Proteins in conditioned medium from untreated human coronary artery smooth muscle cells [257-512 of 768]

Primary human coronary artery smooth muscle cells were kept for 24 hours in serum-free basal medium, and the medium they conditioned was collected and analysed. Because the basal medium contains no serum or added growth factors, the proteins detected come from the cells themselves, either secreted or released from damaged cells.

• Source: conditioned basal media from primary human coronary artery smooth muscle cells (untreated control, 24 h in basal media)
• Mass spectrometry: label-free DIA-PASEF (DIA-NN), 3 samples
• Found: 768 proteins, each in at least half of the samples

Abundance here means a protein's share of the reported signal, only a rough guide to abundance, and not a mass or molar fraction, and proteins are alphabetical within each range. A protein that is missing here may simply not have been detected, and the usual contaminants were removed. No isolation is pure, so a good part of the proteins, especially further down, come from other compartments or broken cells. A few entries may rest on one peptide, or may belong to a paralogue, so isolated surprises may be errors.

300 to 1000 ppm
• Alpha-actinin-1 (ACTN1) — known location: cytoplasm and cytoskeleton
• Actin-related protein 2 (ACTR2) — known location: cytoplasm and cytoskeleton
• Actin-related protein 3 (ACTR3) — known location: cytoplasm and cytoskeleton
• Adenosylhomocysteinase (AHCY) — known location: cytoplasm and melanosome
• Aldo-keto reductase family 1 member A1 (AKR1A1) — known location: cytoplasm and cytosol
• Aldo-keto reductase family 1 member B1 (AKR1B1) — known location: cytoplasm
• Retinal dehydrogenase 2 (ALDH1A2/ALDH1A3) — known location: cytoplasm
• Annexin A7 (ANXA7)
• AP-2 complex subunit alpha-1 (AP2A1) — known location: cell membrane and membrane
• AP-2 complex subunit beta (AP2B1) — known location: cell membrane and membrane
• Amyloid beta precursor protein binding family B member 1 (APBB1) — known location: cell membrane and cytoplasm
• Acylamino-acid-releasing enzyme (APEH) — known location: cytoplasm
• Apolipoprotein D (APOD) — known location: secreted
• Actin-related protein 2/3 complex subunit 2 (ARPC2) — known location: cytoplasm and cytoskeleton
• Actin-related protein 2/3 complex subunit 3 (ARPC3) — known location: cytoplasm and cytoskeleton
• Arylsulfatase A (ARSA) — known location: endoplasmic reticulum and lysosome
• Acid ceramidase (ASAH1) — known location: lysosome and secreted
• ATP synthase F(1) complex subunit beta, mitochondrial (ATP5F1B) — known location: mitochondrion
• Attractin (ATRN) — known location: cell membrane and secreted
• Beta-2-microglobulin (B2M) — known location: secreted and cell surface
• Beta-1,4-galactosyltransferase 1 (B4GALT1) — known location: Golgi and cell membrane
• Complement C1r subcomponent (C1R) — known location: secreted and cell surface
• Complement C3 (C3) — known location: secreted and cell surface
• Multifunctional protein CAD (CAD) — known location: cytoplasm and nucleus
• Calnexin (CANX) — known location: endoplasmic reticulum and mitochondrion
• Adenylyl cyclase-associated protein 1 (CAP1) — known location: cell membrane
• Calpain-1 catalytic subunit (CAPN1) — known location: cytoplasm and cell membrane
• F-actin-capping protein subunit beta (CAPZB) — known location: cytoplasm and cytoskeleton
• Catalase (CAT) — known location: peroxisome
• T-complex protein 1 subunit gamma (CCT3) — known location: cytoplasm
• Endosialin (CD248) — known location: membrane
• CD63 antigen (CD63) — known location: cell membrane and lysosome
• CD9 antigen (CD9) — known location: cell membrane and membrane
• Cell division control protein 42 homolog (CDC42) — known location: cell membrane and cytoplasm
• CUB domain-containing protein 1 (CDCP1) — known location: cell membrane and secreted
• Chitinase-3-like protein 1 (CHI3L1) — known location: secreted and extracellular space
• C-type lectin domain family 11 member A (CLEC11A) — known location: cytoplasm and secreted
• Chloride intracellular channel protein 4 (CLIC4) — known location: cytoplasm and cytoskeleton
• Collagen alpha-1(XII) chain (COL12A1) — known location: secreted and extracellular space
• Collagen alpha-1(V) chain (COL5A1) — known location: secreted and extracellular space
• Collagen alpha-2(V) chain (COL5A2) — known location: secreted and extracellular space
• Coatomer subunit gamma-1 (COPG1) — known location: cytoplasm and Golgi
• Carboxypeptidase A4 (CPA4) — known location: secreted
• Carboxypeptidase Q (CPQ) — known location: endoplasmic reticulum and Golgi
• Dihydropyrimidinase-related protein 1 (CRMP1/DPYSL2) — known location: cytoplasm and cytoskeleton
• Protein CutA (CUTA)
• C-X-C motif chemokine 3 (CXCL3/CXCL2) — known location: secreted
• DNA damage-binding protein 1 (DDB1) — known location: cytoplasm and nucleus
• Scavenger receptor cysteine-rich domain-containing protein DMBT1 (DMBT1) — known location: secreted
• Dipeptidyl peptidase 3 (DPP3) — known location: cytoplasm and cytosol
• Dipeptidyl peptidase 2 (DPP7) — known location: lysosome and cytoplasmic vesicle
• Dihydropyrimidinase-related protein 3 (DPYSL3) — known location: cytoplasm and cell projection
• Destrin (DSTN)
• Extracellular matrix protein 1 (ECM1) — known location: secreted and extracellular space
• EGF-like repeat and discoidin I-like domain-containing protein 3 (EDIL3) — known location: secreted
• Mammalian ependymin-related protein 1 (EPDR1) — known location: lysosome and secreted
• Endoplasmic reticulum resident protein 29 (ERP29) — known location: endoplasmic reticulum and melanosome
• Fatty acid-binding protein 5 (FABP5) — known location: cytoplasm and nucleus
• Protein FAM3C (FAM3C) — known location: secreted and cytoplasmic vesicle
• Fibulin-1 (FBLN1) — known location: secreted and extracellular space
• Fibrillin-1 (FBN1) — known location: secreted and extracellular space
• Farnesyl pyrophosphate synthase (FDPS) — known location: cytoplasm
• Fumarate hydratase, mitochondrial (FH) — known location: mitochondrion and cytoplasm
• Peptidyl-prolyl cis-trans isomerase FKBP2 (FKBP2) — known location: endoplasmic reticulum
• Filamin-C (FLNC) — known location: cytoplasm and membrane
• Fascin (FSCN1) — known location: cytoplasm and cytosol
• Follistatin (FST) — known location: secreted and nucleus
• Tissue alpha-L-fucosidase (FUCA1) — known location: lysosome
• Plasma alpha-L-fucosidase (FUCA2) — known location: secreted
• Gamma-aminobutyric acid type B receptor subunit 1 (GABBR1) — known location: cell membrane and postsynaptic cell membrane
• Beta-galactosidase (GLB1) — known location: lysosome and cytoplasm
• Lactoylglutathione lyase (GLO1)
• Guanine nucleotide-binding protein subunit alpha-11 (GNA11/GNA14/GNAQ) — known location: cell membrane and cytoplasm
• Guanine nucleotide-binding protein G(I)/G(S)/G(T) subunit beta-2 (GNB2) — known location: cytoplasm and perinuclear region
• N-acetylglucosamine-6-sulfatase (GNS) — known location: lysosome
• Aspartate aminotransferase, cytoplasmic (GOT1) — known location: cytoplasm
• Aspartate aminotransferase, mitochondrial (GOT2) — known location: mitochondrion and cell membrane
• Transmembrane glycoprotein NMB (GPNMB) — known location: cell membrane and melanosome membrane
• Glutathione peroxidase 3 (GPX3) — known location: secreted
• Glutathione synthetase (GSS)
• Histone H1.5 (H1-5) — known location: nucleus and chromosome
• Histidine--tRNA ligase, cytoplasmic (HARS1/HARS2) — known location: cytoplasm
• Heterogeneous nuclear ribonucleoproteins A2/B1 (HNRNPA2B1) — known location: nucleus and nucleoplasm
• Heterogeneous nuclear ribonucleoprotein K (HNRNPK) — known location: cytoplasm and nucleus
• Heat shock protein HSP 90-alpha (HSP90AA1/HSP90AA4P) — known location: nucleus and cytoplasm
• Heat shock 70 kDa protein 13 (HSPA13) — known location: microsome and endoplasmic reticulum
• Heat shock 70 kDa protein 4L (HSPA4L/HSPA4/HSPH1) — known location: cytoplasm and nucleus
• Stress-70 protein, mitochondrial (HSPA9) — known location: mitochondrion and nucleus
• 60 kDa heat shock protein, mitochondrial (HSPD1) — known location: mitochondrion
• Isocitrate dehydrogenase [NADP] cytoplasmic (IDH1) — known location: cytoplasm and cytosol
• Cation-independent mannose-6-phosphate receptor (IGF2R) — known location: Golgi and endosome membrane
• Interleukin-24 (IL24) — known location: secreted
• Inhibin beta A chain (INHBA) — known location: secreted
• Ras GTPase-activating-like protein IQGAP1 (IQGAP1) — known location: cell membrane and nucleus
• Integrin alpha-3 (ITGA3) — known location: cell membrane and cell projection
• Integrin alpha-V (ITGAV) — known location: cell membrane and cell junction
• Keratin, type II cytoskeletal 8 (KRT8) — known location: cytoplasm and nucleus
• Laminin subunit beta-2 (LAMB2) — known location: secreted and extracellular space
• Galectin-1 (LGALS1) — known location: secreted and extracellular space
• Galectin-7 (LGALS7) — known location: cytoplasm and nucleus
• Prolow-density lipoprotein receptor-related protein 1 (LRP1) — known location: cell membrane and membrane
• Latent-transforming growth factor beta-binding protein 2 (LTBP2) — known location: secreted and extracellular space
• Beta-mannosidase (MANBA) — known location: lysosome
• Microtubule-associated protein 1B (MAP1B) — known location: cytoplasm and cytoskeleton
• Myristoylated alanine-rich C-kinase substrate (MARCKS) — known location: cell membrane and cytoplasm
• Lactadherin (MFGE8) — known location: membrane and secreted
• C-type mannose receptor 2 (MRC2) — known location: membrane
• Exosome RNA helicase MTR4 (MTREX) — known location: nucleus and nucleoplasm
• Myeloid-derived growth factor (MYDGF) — known location: secreted and endoplasmic reticulum
• Myosin-9 (MYH9) — known location: cytoplasm and cytoskeleton
• Myosin regulatory light chain 12A (MYL12A/MYL12B/MYL9)
• Myosin light chain 6B (MYL6B/MYL6)
• F-box only protein 50 (NCCRP1) — known location: cytoplasm
• Nidogen-1 (NID1) — known location: secreted and extracellular space
• Neuropilin-1 (NRP1) — known location: secreted and mitochondrion
• Poly(rC)-binding protein 1 (PCBP1) — known location: nucleus and cytoplasm
• Poly(rC)-binding protein 3 (PCBP3/PCBP2) — known location: cytoplasm
• Xaa-Pro dipeptidase (PEPD)
• Phosphoglycerate kinase 2 (PGK2) — known location: cytoplasm
• Phosphopentomutase (PGM2) — known location: cytoplasm and cytosol
• Polymeric immunoglobulin receptor (PIGR) — known location: cell membrane and secreted
• Phosphoinositide-3-kinase-interacting protein 1 (PIK3IP1) — known location: cell membrane
• Plakophilin-1 (PKP1) — known location: cell junction and desmosome
• Lysosomal phospholipase A and acyltransferase (PLA2G15) — known location: lysosome and secreted
• Phospholipase B-like 1 (PLBD1) — known location: lysosome
• Procollagen-lysine,2-oxoglutarate 5-dioxygenase 2 (PLOD2) — known location: rough endoplasmic reticulum membrane
• Multifunctional procollagen lysine hydroxylase and glycosyltransferase LH3 (PLOD3) — known location: rough endoplasmic reticulum and endoplasmic reticulum
• Protein POF1B (POF1B) — known location: cell junction and tight junction
• Thioredoxin-dependent peroxide reductase, mitochondrial (PRDX3) — known location: mitochondrion and cytoplasm
• Proteasome subunit beta type-1 (PSMB1) — known location: cytoplasm and nucleus
• 26S proteasome regulatory subunit 8 (PSMC5/AFG2A) — known location: cytoplasm and nucleus
• Inactive tyrosine-protein kinase 7 (PTK7) — known location: membrane and cell junction
• Parathymosin (PTMS)
• Poliovirus receptor (PVR) — known location: cell membrane and secreted
• Peroxidasin homolog (PXDN) — known location: secreted and extracellular space
• Glycogen phosphorylase, brain form (PYGB/PYGM/PYGL)
• Glutaminyl-peptide cyclotransferase (QPCT) — known location: secreted
• Ras-related protein Rab-5A (RAB5A/RAB5B/RAB5C) — known location: cell membrane and early endosome membrane
• Small ribosomal subunit protein RACK1 (RACK1) — known location: cell membrane and cytoplasm
• GTP-binding nuclear protein Ran (RAN) — known location: nucleus and cytoplasm
• Rho-related GTP-binding protein RhoQ (RHOQ/RHOJ/RAC2/…) — known location: cytoplasm and cell membrane
• Aminopeptidase B (RNPEP) — known location: secreted
• Large ribosomal subunit protein uL11 (RPL12) — known location: cytoplasm
• Large ribosomal subunit protein eL18 (RPL18) — known location: cytoplasm and cytosol
• Large ribosomal subunit protein uL15 (RPL27A) — known location: cytoplasm
• Large ribosomal subunit protein uL4 (RPL4) — known location: cytoplasm
• Large ribosomal subunit protein uL30 (RPL7) — known location: cytoplasm
• Small ribosomal subunit protein eS28 (RPS28) — known location: cytoplasm and cytosol
• Small ribosomal subunit protein eS8 (RPS8) — known location: cytoplasm and membrane
• Small ribosomal subunit protein uS2 (RPSA) — known location: cell membrane and cytoplasm
• Protein-associated with UVRAG as autophagy enhancer (RUBCNL)
• Syndecan-1 (SDC1) — known location: membrane and secreted
• Syntenin-1 (SDCBP) — known location: cell junction and focal adhesion
• Serpin B6 (SERPINB6) — known location: cytoplasm
• Glia-derived nexin (SERPINE2) — known location: secreted and extracellular space
• Plasma protease C1 inhibitor (SERPING1) — known location: secreted
• Protein SETSIP (SETSIP/SET) — known location: cytoplasm and nucleus
• Adapter SH3BGRL (SH3BGRL) — known location: cytoplasm and cytosol
• Neutral amino acid transporter B(0) (SLC1A5) — known location: cell membrane and melanosome
• Amino acid transporter heavy chain SLC3A2 (SLC3A2) — known location: apical cell membrane and cell membrane
• Spectrin alpha chain, non-erythrocytic 1 (SPTAN1) — known location: cytoplasm and cytoskeleton
• Spermidine synthase (SRM)
• Sushi repeat-containing protein SRPX2 (SRPX2) — known location: secreted and cytoplasm
• Stanniocalcin-1 (STC1) — known location: secreted
• Stomatin (STOM) — known location: cell membrane and cytoplasm
• Small ubiquitin-related modifier 3 (SUMO3/SUMO2/SUMO4) — known location: cytoplasm and nucleus
• Heterogeneous nuclear ribonucleoprotein Q (SYNCRIP) — known location: cytoplasm and microsome
• Transgelin (TAGLN) — known location: cytoplasm
• Tubulin-specific chaperone A (TBCA) — known location: cytoplasm and cytoskeleton
• T-complex protein 1 subunit alpha (TCP1) — known location: cytoplasm and cytosol
• Tissue factor pathway inhibitor 2 (TFPI2) — known location: secreted
• Transferrin receptor protein 1 (TFRC) — known location: cell membrane and melanosome
• Trans-Golgi network integral membrane protein 2 (TGOLN2) — known location: cell membrane and Golgi
• Thrombospondin-2 (THBS2)
• Talin-1 (TLN1) — known location: cell projection and ruffle membrane
• Quinone oxidoreductase PIG3 (TP53I3)
• Tumor protein D54 (TPD52L2)
• Tropomyosin alpha-1 chain (TPM1) — known location: cytoplasm and cytoskeleton
• Tubulin beta-3 chain (TUBB3/TUBB6) — known location: cytoplasm and cytoskeleton
• Tubulin beta-8 chain (TUBB8/TUBB4B/TUBB4A) — known location: cytoplasm and cytoskeleton
• Thioredoxin domain-containing protein 17 (TXNDC17) — known location: cytoplasm
• Thioredoxin domain-containing protein 5 (TXNDC5) — known location: endoplasmic reticulum
• UDP-N-acetylhexosamine pyrophosphorylase-like protein 1 (UAP1L1/UAP1)
• Ubiquitin-like modifier-activating enzyme 1 (UBA1) — known location: cytoplasm and mitochondrion
• Ubiquitin-fold modifier 1 (UFM1) — known location: nucleus and cytoplasm
• UTP--glucose-1-phosphate uridylyltransferase (UGP2) — known location: cytoplasm
• Vasorin (VASN) — known location: membrane and secreted

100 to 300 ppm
• ATP-citrate synthase (ACLY) — known location: cytoplasm and cytosol
• Aminoacyl tRNA synthase complex-interacting multifunctional protein 1 (AIMP1) — known location: nucleus and cytoplasm
• Adenylate kinase 2, mitochondrial (AK2) — known location: mitochondrion
• Delta-aminolevulinic acid dehydratase (ALAD) — known location: cytoplasm and cytosol
• Acidic leucine-rich nuclear phosphoprotein 32 family member A (ANP32A/ANP32CP) — known location: nucleus and cytoplasm
• ADP-ribosylation factor 4 (ARF4) — known location: Golgi and membrane
• Brefeldin A-inhibited guanine nucleotide-exchange protein 1 (ARFGEF1) — known location: cytoplasm and perinuclear region
• Rho GTPase-activating protein 1 (ARHGAP1) — known location: cytoplasm
• Plasma membrane calcium-transporting ATPase 3 (ATP2B3) — known location: cell membrane and presynaptic cell membrane
• Apoptosis regulator BAX (BAX) — known location: mitochondrion and cytoplasm
• Carbonic anhydrase 2 (CA2) — known location: cytoplasm and cell membrane
• Cullin-associated NEDD8-dissociated protein 1 (CAND1) — known location: cytoplasm and nucleus
• Calpain-2 catalytic subunit (CAPN2) — known location: cytoplasm and cell membrane
• Coiled-coil domain-containing protein 142 (CCDC142)
• CCN family member 1 (CCN1) — known location: secreted
• T-complex protein 1 subunit beta (CCT2) — known location: cytoplasm
• T-complex protein 1 subunit zeta-2 (CCT6B) — known location: cytoplasm
• T-complex protein 1 subunit eta (CCT7) — known location: cytoplasm
• Leukocyte surface antigen CD47 (CD47) — known location: cell membrane
• Cell migration-inducing and hyaluronan-binding protein (CEMIP) — known location: nucleus and cytoplasm
• Contactin-3 (CNTN3) — known location: cell membrane
• Carbamoyl-phosphate synthase [ammonia], mitochondrial (CPS1) — known location: mitochondrion and nucleus
• Cystatin-B (CSTB) — known location: cytoplasm and nucleus
• Cathepsin Z (CTSZ) — known location: lysosome
• EH domain-containing protein 1 (EHD1/EHD3) — known location: recycling endosome membrane and early endosome membrane
• Endoglin (ENG) — known location: cell membrane
• GDP-L-fucose synthase (GFUS)
• Guanine nucleotide-binding protein G(I)/G(S)/G(O) subunit gamma-12 (GNG12) — known location: cell membrane
• Heterogeneous nuclear ribonucleoproteins C1/C2 (HNRNPC/HNRNPCL2/HNRNPCL3/…) — known location: nucleus
• Hypoxanthine-guanine phosphoribosyltransferase (HPRT1) — known location: cytoplasm
• Interleukin-36 gamma (IL36G) — known location: cytoplasm and secreted
• Inositol monophosphatase 1 (IMPA1) — known location: cytoplasm
• Putative keratin-87 protein (KRT87P/KRT81/KRT83/…)
• Laminin subunit alpha-1 (LAMA1) — known location: secreted and extracellular space
• LIM and SH3 domain protein 1 (LASP1) — known location: cytoplasm and cell cortex
• Prelamin-A/C (LMNA) — known location: nucleus and nucleoplasm
• Lysyl oxidase homolog 2 (LOXL2) — known location: secreted and extracellular space
• Acyl-protein thioesterase 1 (LYPLA1) — known location: cytoplasm and cell membrane
• Microtubule-associated protein 4 (MAP4) — known location: cytoplasm and cytoskeleton
• Myoferlin (MYOF) — known location: cell membrane and nucleus
• Ubiquitin-like protein NEDD8 (NEDD8) — known location: nucleus
• Sialidase-1 (NEU1) — known location: lysosome and cell membrane
• Sialidase-2 (NEU2) — known location: cytoplasm and cytosol
• Neuroplastin (NPTN) — known location: cell membrane and postsynaptic density
• Polyadenylate-binding protein 1 (PABPC1/PABPC3) — known location: cytoplasm and stress granule
• Inactive serine protease PAMR1 (PAMR1) — known location: secreted
• Urokinase plasminogen activator surface receptor (PLAUR) — known location: cell membrane and cell projection
• Major prion protein (PRNP) — known location: cell membrane and Golgi
• Proteasome subunit beta type-3 (PSMB3) — known location: cytoplasm and nucleus
• Prostaglandin-H2 D-isomerase (PTGDS) — known location: rough endoplasmic reticulum and nucleus
• Sulfhydryl oxidase 1 (QSOX1) — known location: Golgi and secreted
• Ras-related protein Rab-15 (RAB15) — known location: cell membrane
• UV excision repair protein RAD23 homolog B (RAD23B/RAD23A) — known location: nucleus and cytoplasm
• Large ribosomal subunit protein eL14 (RPL14) — known location: cytoplasm
• Large ribosomal subunit protein uL23 (RPL23A) — known location: cytoplasm and nucleus
• Large ribosomal subunit protein eL31 (RPL31) — known location: cytoplasm
• Large ribosomal subunit protein P1 (RPLP1)
• Small ribosomal subunit protein uS9 (RPS16) — known location: cytoplasm and nucleus
• Small ribosomal subunit protein uS13 (RPS18) — known location: cytoplasm
• Small ribosomal subunit protein uS5 (RPS2) — known location: cytoplasm and nucleus
• Ras suppressor protein 1 (RSU1)
• Methanethiol oxidase (SELENBP1) — known location: nucleus and cytoplasm
• Plasminogen activator inhibitor 2 (SERPINB2) — known location: cytoplasm and secreted
• Spectrin beta chain, non-erythrocytic 1 (SPTBN1) — known location: cytoplasm and cytoskeleton
• Sorcin (SRI) — known location: cytoplasm and sarcoplasmic reticulum membrane
• Ubiquitin-conjugating enzyme E2 N (UBE2N/UBE2NL) — known location: nucleus and cytoplasm
• Vacuolar protein sorting-associated protein 26A (VPS26A) — known location: cytoplasm and endosome membrane
• Xaa-Pro aminopeptidase 1 (XPNPEP1) — known location: cytoplasm and cytosol
• Zinc finger protein 28 homolog (ZFP28) — known location: nucleus